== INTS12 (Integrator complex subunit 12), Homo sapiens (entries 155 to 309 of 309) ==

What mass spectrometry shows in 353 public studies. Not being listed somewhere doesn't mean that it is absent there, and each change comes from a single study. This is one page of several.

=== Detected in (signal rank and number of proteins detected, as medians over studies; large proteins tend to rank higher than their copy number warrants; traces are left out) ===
  induced neurons | no. 4300 of 7600 (3 studies, 2600 to 4600)
  gastric cancer cell lines | no. 4300 of 7500 (1 study)
  Huh7 cells (Homo sapiens with MERS coronavirus) | no. 4100 of 6900 (1 study)
  osteoblasts | no. 4200 of 7100 (1 study)
  KURAMOCHI cells | no. 3500 of 5100 (1 study)
  K562 cells | no. 4200 of 7100 (11 studies, middle half 3200 to 4600)
  U2OS cells | no. 4300 of 7600 (7 studies, 3400 to 5600)
  Hs 578T cells | no. 3800 of 5800 (1 study)
  pericytes | no. 4000 of 6500 (1 study)
  H460 cells | no. 4000 of 6500 (1 study)
  mobilized peripheral blood CD34+ cells | no. 4500 of 8300 (1 study)
  SKOV3-IP1 cells | no. 4000 of 6300 (1 study)
  NB4 cells | no. 3900 of 6000 (1 study)
  SET-2 cells | no. 3900 of 5900 (1 study)
  RS4;11 cells | no. 3800 of 5800 (1 study)
  pericytes (Homo sapiens with Human immunodeficiency virus 1 with Severe acute respiratory syndrome coronavirus 2) | no. 4100 of 6500 (1 study)
  iPSC-derived dopaminergic neurons | no. 4700 of 8800 (1 study)
  cultured breast cell line | no. 4200 of 6900 (1 study)
  Calu-3 cells (Homo sapiens with Severe acute respiratory syndrome coronavirus 2) | no. 4300 of 7400 (2 studies, 3800 to 4900)
  HaCaT cells | no. 4600 of 8400 (3 studies, 2900 to 5600)
  EA.hy926 cells | no. 4500 of 7900 (2 studies, 4500 to 4600)
  TEX cells | no. 4200 of 6800 (1 study)
  pancreatic islets | no. 4300 of 6900 (1 study)
  NB1 cells | no. 4700 of 8300 (2 studies, 4600 to 4800)
  NCI-H660 cells | no. 5000 of 9500 (1 study)
  kidney tubular epithelial cells | no. 4900 of 9200 (1 study)
  QBI-293 cells | no. 4300 of 7000 (1 study)
  HUVEC | no. 4900 of 8900 (2 studies, 4800 to 4900)
  cervical squamous cell carcinoma cells | no. 4100 of 6300 (1 study)
  SIG-M5 cells | no. 3900 of 5800 (1 study)
  retinal pigment epithelium | no. 4400 of 7100 (1 study)
  induced hepatocytes | no. 4000 of 5900 (1 study)
  ME-1 cells | no. 3900 of 5800 (1 study)
  SK-MEL-2 cells | no. 4200 of 6600 (1 study)
  HEK293 Flp-In cells | no. 4800 of 8400 (1 study)
  MelJuSo cells | no. 4300 of 6700 (1 study)
  cerebral organoids | no. 4300 of 6800 (2 studies, 3800 to 4900)
  MIA PaCa-2 cells | no. 4300 of 6800 (5 studies, 3700 to 4700)
  EBC-1 cells | no. 4400 of 7100 (1 study)
  Huh7 cells (Homo sapiens with SARS coronavirus) | no. 4200 of 6500 (1 study)
  DAOY cells | no. 4400 of 7000 (1 study)
  pancreatic neuroendocrine neoplasm | no. 4400 of 7000 (1 study)
  mesangial cells | no. 4400 of 6800 (1 study)
  LNCaP cells | no. 4300 of 6700 (3 studies, 1500 to 4800)
  soleus muscle | no. 4000 of 5800 (1 study)
  A549 cells | no. 4300 of 6500 (9 studies, middle half 3900 to 4900)
  embryoid bodies | no. 4500 of 7200 (1 study)
  SW620 cells | no. 4500 of 7300 (2 studies)
  colon organoids | no. 4600 of 7500 (1 study)
  SW480 cells | no. 4700 of 7900 (5 studies, 2400 to 5200)
  foreskin fibroblasts | no. 4500 of 7200 (1 study)
  PC-3 cells | no. 4600 of 7500 (4 studies, 3400 to 5200)
  iPSC-derived cardiac cells | no. 4400 of 6800 (1 study)
  AsPC-1 cells | no. 4400 of 6700 (1 study)
  hTERT RPE-1 cells | no. 4700 of 7800 (2 studies, 3600 to 5900)
  trophectoderm-like cells | no. 5000 of 8600 (1 study)
  WM239A cells | no. 4600 of 7200 (1 study)
  T47D cells | no. 4500 of 6900 (1 study)
  A-498 cells | no. 4700 of 7400 (1 study)
  MD55A3 cells | no. 4800 of 7700 (1 study)
  GSC456 glioblastoma stem cells | no. 4600 of 7000 (1 study)
  Ewing sarcoma cells | no. 4700 of 7300 (1 study)
  SW1990 cells | no. 4600 of 7000 (1 study)
  brain endothelial cells | no. 5100 of 8500 (1 study)
  hESC-derived organoids | no. 4700 of 7200 (1 study)
  T-REx-293 cells | no. 5200 of 8900 (1 study)
  aortic endothelial cells | no. 5100 of 8600 (1 study)
  HepG2 cells | no. 4900 of 7900 (8 studies, middle half 4200 to 5300)
  ovarian tumor | no. 5000 of 8100 (2 studies, 4800 to 5200)
  medulloblastoma | no. 5100 of 8200 (1 study)
  glioblastoma cells | no. 4800 of 7200 (1 study)
  HMy2.C1R cells | no. 4900 of 7700 (1 study)
  COR-L24 cells | no. 5200 of 8500 (1 study)
  Ramos cells | no. 4600 of 6600 (1 study)
  OVCAR-3 cells | no. 5200 of 8700 (2 studies, 5000 to 5500)
  medulloblastoma tumor | no. 5100 of 8300 (1 study)
  mammary xenograft tumor (Homo sapiens with Mus musculus) | no. 5100 of 8100 (1 study)
  lung endothelial cells | no. 5300 of 8500 (1 study)
  PSN1 cells | no. 5400 of 8900 (1 study)
  iPSC-derived neural cells | no. 5200 of 8300 (1 study)
  kidney endothelial cells | no. 5300 of 8500 (1 study)
  lung | no. 5700 of 9800 (2 studies, 5100 to 6300)
  liver endothelial cells | no. 5300 of 8400 (1 study)
  endothelial colony forming cells | no. 5300 of 8300 (1 study)
  iPSC-derived macrophages | no. 5700 of 9100 (1 study)
  cardiac endothelial cells | no. 5500 of 8400 (1 study)
  SEM cells | no. 5500 of 8100 (1 study)
  lentoid bodies | no. 5700 of 8700 (1 study)
  blood outgrowth endothelial cells | no. 5700 of 8300 (1 study)
  IMR-90 cells | no. 5600 of 8100 (1 study)
  cultured cancer cells | no. 5800 of 8300 (1 study)
  KCNR cells | no. 5900 of 8700 (1 study)

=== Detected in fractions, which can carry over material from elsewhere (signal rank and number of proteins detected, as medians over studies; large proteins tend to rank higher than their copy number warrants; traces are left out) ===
  Huh7 cells, nucleus | no. 1200 of 4200 (1 study)
  foreskin fibroblasts, nucleus | no. 1200 of 4500 (1 study)

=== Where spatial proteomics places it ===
  nucleus | U2OS cells, NCI-H1568 cells, NCI-H727 cells, Flp-In 293 cells, HEK293 cells, iNeurons

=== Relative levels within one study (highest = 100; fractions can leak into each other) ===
  KYSE-270 cells 100, SU.86.86 cells 75, TT cells 72, COR-L24 cells 40
  HCT116 cells 100, HEK293T cells 83, U2OS cells 63, RPE1 cells 57
  fractions of neural stem cells: nucleus 100, whole 30, cytosol 23

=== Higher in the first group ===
  human hiPSC-derived Ngn2-induced neurons vs human hiPSCs | Ngn2-induced neurons (18 days) vs hiPSCs | 3.4× (n=2)
  human induced pluripotent stem cells 201B7 vs human dermal fibroblasts HDF1388 in culture | iPSC 201B7 vs parental dermal fibroblasts | 2.2× (n=3)
  human Ff-I01 iPSCs differentiated into hepatocyte-like cells in 2D culture | day 7 of differentiation vs day 0 iPSCs | 2.1× (n=3)
  human Ff-I01 iPSCs differentiated into hepatocyte-like cells in 2D culture | day 9 of differentiation vs day 0 iPSCs | 1.8× (n=3)
  human Ff-I01 iPSCs differentiated into hepatocyte-like cells in 2D culture | day 11 of differentiation vs day 0 iPSCs | 1.6× (n=3)
  human Ff-I01 iPSCs differentiated into hepatocyte-like cells in 2D culture | day 13 of differentiation vs day 0 iPSCs | 1.5× (n=3); this study has 2 more such comparisons
  human JeKo-1 mantle cell lymphoma cells with CRISPR activation | CTL019 CAR-T cells (3 days) vs no CAR-T cells, non-targeting control | 1.6× (n=3)
  human SH-SY5Y neuroblastoma cells | differentiated vs undifferentiated, wild type | 1.8× (n=3)
  chromatin fraction of human U2OS cells | H2O2 (5 min) vs untreated | 1.5× (n=4)

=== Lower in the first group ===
  proliferative early-passage human IMR90 lung fibroblasts | Inflachromene (5 days) vs untreated | 1.6× (n=3)
  proliferative early-passage human IMR90 lung fibroblasts | DMAG-17 (3 days) vs untreated | 2.1× (n=3)
  induced hepatocytes differentiated from human iPSCs in culture vs human induced pluripotent stem cells | induced hepatocytes vs iPSCs, both control | 1.6× (n=5)
  human KOLF2.1J iPSCs differentiated into neurons in culture | day 10 of neuronal differentiation vs undifferentiated iPSCs | 2.2× (n=5)
  human KOLF2.1J iPSCs differentiated into neurons in culture | day 14 of neuronal differentiation vs undifferentiated iPSCs | 2.9× (n=5)
  human KOLF2.1J iPSCs differentiated into neurons in culture | day 21 of neuronal differentiation vs undifferentiated iPSCs | 2.6× (n=5)
  NP-40-soluble proteins of human K562 cells | heat shock (0 h recovery) vs mock shock | 1.9× (n=3)
  NP-40-soluble proteins of human K562 cells | heat shock (1 h recovery) vs mock shock | 1.6× (n=3)
  NP-40-soluble proteins of human K562 cells | heat shock (2 h recovery) vs mock shock | 1.3× (n=3)
  human MCF-7 breast cancer cells FACS-sorted from 3D spheroids | co-culture with neural progenitor cells vs spheroids alone | 1.8× (n=4)
  human pancreatic ductal adenocarcinoma cells | JWJ-01-306 (5 days) vs DMSO | 1.7× (n=3)
  human pancreatic ductal adenocarcinoma cells | sotorasib plus JWJ-01-306 vs sotorasib alone (5 days) | 1.5× (n=3)

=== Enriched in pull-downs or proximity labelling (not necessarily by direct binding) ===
  streptavidin pull-downs of biotinylated proteins from human A549 cells expressing BRD9-TurboID vs streptavidin pull-downs of biotinylated proteins from human A549 cells expressing mCherry-TurboID | BRD9-TurboID vs mCherry-TurboID control | 3.3× (n=3)
  GFP-Trap pull-downs from human cells expressing GFP-RPB1 | GFP-RPB1 pull-down vs blocked beads, UV-irradiated wild-type cells | quantified only in WT UV (n=4)
  streptavidin pull-downs of biotinylated proteins from cultured human epithelial cells expressing BioID2 constructs | BioID2-CRBN pull-down vs control | 2.3× (n=5)
  anti-EZH2 pull-downs from human DIPG007 diffuse midline glioma cells vs anti-IgG control pull-downs from human DIPG007 diffuse midline glioma cells | EZH2 pull-down vs IgG control | 3.6× (n=3)
  engineered vascular tissues (fibrin-based 3D hydrogels) from primary human aortic smooth muscle cells, deglycosylated | guanidine-extracted ECM-enriched fraction vs tissue lysis buffer soluble fraction | 4.9× (n=7)
  streptavidin pull-downs of BioID-labelled proteins from human Flp-In T-REx 293 cells | PIH1D1 BioID vs EGFP BioID, starvation | quantified only in PIH1D1 starved (n=3)
  streptavidin BioID pull-downs from human HEK293 T-REx Flp-In cells | BirA*-CAPAM pull-down vs BirA* alone | 2.1× (n=3)
  streptavidin BioID pull-downs from human HEK293 T-REx Flp-In cells | BirA*-CAPAM pull-down vs NLS-BirA* | 2× (n=3)
  anti-FLAG pull-downs from human HaCaT keratinocytes expressing FLAG-tagged dengue virus envelope protein | E273T envelope pull-down vs control pull-down | quantified only in HaCaT E273T (n=3)
  streptavidin pull-downs from human HCT116 cells | base-edited endogenous p53-BirA* fusion vs uncut T2A-BirA* cells (no guide RNA) | quantified only in p53-BirA* fusion (n=3)
  tandem affinity purifications from human HEK Flp-In cells | INTS10 pull-down vs GFP control | quantified only in INTS10 bait (n=4)
  streptavidin pull-downs from human HEK293 cells | BirA*Flag-tLT330 pull-down vs BirA*Flag alone | 3.3× (n=3)
  streptavidin pull-downs from human HEK293 cells | tLT330-BirA*Flag pull-down vs BirA*Flag alone | 3.5× (n=3)
  streptavidin pull-downs from human HEK293T cells transiently expressing BirA* fusion proteins | BirA*-CoREST1 pull-down vs BirA*-NLS | 2× (n=3)
  streptavidin-bead pull-downs from human HEK293T cell lysate | nucleosome pull-down vs empty beads | quantified only in nucleosome (n=3)
  streptavidin-bead pull-downs from human HEK293T cell lysate | chromatosome (unmodified H1.2) pull-down vs empty beads | quantified only in chromatosome unmodified (n=3)
  StcE E447D mucin pull-downs from human K562 leukemia cell lysate vs human K562 leukemia cell lysate | StcE E447D pull-down vs unenriched lysate | 9.2× (n=3)
  streptavidin pull-downs of biotinylated proteins from human MRC-5/hTERT lung fibroblasts expressing TurboID fusions | IRF9-TurboID vs TurboID-GFP, both with IFN-α2 for 20 min | quantified only in IRF9 20 min (n=3)
  anti-IgG, anti-CXXC1 and anti-SETD1 immunoprecipitations from human multiple myeloma cells | CXXC1 pull-down vs IgG control | quantified only in CXXC1 IP (n=4)
  neutravidin pull-downs of biotinylated proteins from human NB4 cells expressing BirA ligase | C/EBPα p42-BirA vs BirA alone | 3.2× (n=8)
  anti-FLAG pull-downs from human SW620 colon cancer cells | Flag-Tet2CD pull-down vs empty vector pull-down | quantified only in SW620 Tet2CD (n=3, technical repeats)
  anti-HA pull-downs of the chromatin fraction from human U2OS SPT6-AID cells | HA-RPB3 pull-down vs untagged control pull-down | quantified only in HA-RPB3 control (n=3)
  anti-GFP nanobody pull-downs from nuclear extracts of human U2OS cells | YFP-PML pull-down vs wild-type control pull-down, both untreated | 3× (n=4)
  anti-GFP nanobody pull-downs from nuclear extracts of human U2OS cells | YFP-PML pull-down vs wild-type control pull-down, both treated with 1 uM arsenic for 2 h | 2.9× (n=4)

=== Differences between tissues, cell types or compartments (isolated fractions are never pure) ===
  Homo sapiens CD4+ T cells | nucleus vs cytosol, resting cells | 8× higher (n=3)
  Homo sapiens | foreskin fibroblasts vs H9 embryonic stem cells | 1.3× lower (n=3)
  Homo sapiens HEK293F cells | nuclear fraction vs cytoplasmic fraction | quantified only in nucleus input (n=4)
  human neural stem cells | nucleus vs whole cell input | 2.9× higher (n=4)
  human neural stem cells | nucleus vs cytosol | 3.8× higher (n=4)
  Homo sapiens | RKO cells vs iPSCs | 1.3× lower (n=3)

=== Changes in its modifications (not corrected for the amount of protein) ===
  K309 acetylation (Q96CB8): human HAP1 cells | MS-275 (3 µM, 24 h) vs untreated | 2.3× higher (n=3)
  S128 phosphorylation (Q96CB8): human RPE1 epithelial cells | DYRK1B-SFB overexpression (doxycycline, 36 h) vs DYRK1B control line | 3× higher (n=2)
  S376 phosphorylation (Q96CB8): human RPE1 epithelial cells | DYRK1B-SFB overexpression (doxycycline, 36 h) vs DYRK1B control line | 1.5× higher (n=2)
  S378 phosphorylation (Q96CB8): human retinal pigment epithelial cells | USP7 inhibitor (2 h) vs untreated | 2× lower (n=3)
  S378 phosphorylation (Q96CB8): human retinal pigment epithelial cells | USP7 inhibitor (4 h) vs untreated | 1.6× lower (n=2)
  S427 phosphorylation (Q96CB8): human PANC-1 pancreatic carcinoma cells | vvDD-IL2 vaccinia virus infection vs mock | 1.4× lower (n=4)